== Chlorocebus sabaeus RPP30, Ribonuclease P/MRP subunit p30 ==

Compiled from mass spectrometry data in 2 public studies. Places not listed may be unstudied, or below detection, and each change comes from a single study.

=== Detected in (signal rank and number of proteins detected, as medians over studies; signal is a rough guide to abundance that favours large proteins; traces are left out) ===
* COS-7 cells  rank 2400 of 7900 (1 study)
* Vero E6 cells (Chlorocebus sabaeus with Severe acute respiratory syndrome coronavirus 2)  rank 3400 of 6100 (1 study)
* Vero E6 cells  rank 3700 of 6100 (1 study)